At1g27350 (At1g27330) in Arabidopsis thaliana

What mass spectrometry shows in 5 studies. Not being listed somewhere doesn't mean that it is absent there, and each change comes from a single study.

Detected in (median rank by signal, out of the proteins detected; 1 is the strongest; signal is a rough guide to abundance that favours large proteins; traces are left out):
seed	#610 of 7800 (1 study)
dry seed	#810 of 2800 (1 study)
whole plant	#2500 of 10000 (1 study)

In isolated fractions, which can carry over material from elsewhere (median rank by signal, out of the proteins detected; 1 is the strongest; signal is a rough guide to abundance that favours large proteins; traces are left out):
seed, polysomes	#660 of 5300 (1 study)

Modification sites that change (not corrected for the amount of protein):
K31 ubiquitination (K-ε-GG) (AT1G27350): dexamethasone (10 µM, 6 h, VND7 induction) vs mock, in VND7-VP16-GR line [10-day-old Arabidopsis thaliana seedlings]: 2.2-fold higher (n=4)